# Host proteins co-purifying with HA-tagged SARS-CoV-2 NSP12 in A549 cells

HA-tagged NSP12, the RNA-dependent RNA polymerase of SARS-CoV-2, was expressed in A549 human lung adenocarcinoma cells by lentiviral transduction. It was then captured with anti-HA beads and compared with control pull-downs of unrelated HA-tagged proteins or from non-transduced cells.

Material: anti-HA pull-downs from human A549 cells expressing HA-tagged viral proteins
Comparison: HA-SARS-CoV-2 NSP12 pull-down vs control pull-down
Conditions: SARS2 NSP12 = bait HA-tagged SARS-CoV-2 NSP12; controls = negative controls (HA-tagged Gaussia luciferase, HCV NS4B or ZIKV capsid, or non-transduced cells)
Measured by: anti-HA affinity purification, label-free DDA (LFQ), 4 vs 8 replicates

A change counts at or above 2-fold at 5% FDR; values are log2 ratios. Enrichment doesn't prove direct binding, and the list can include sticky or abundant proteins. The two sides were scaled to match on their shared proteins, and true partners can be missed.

Of 1683 proteins compared, 1 was enriched.

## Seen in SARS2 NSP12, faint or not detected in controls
rep (Replicase polyprotein 1ab): 4/4 replicates.

The bait itself was strongly enriched, but host partners of NSP12 were not recovered consistently under these conditions.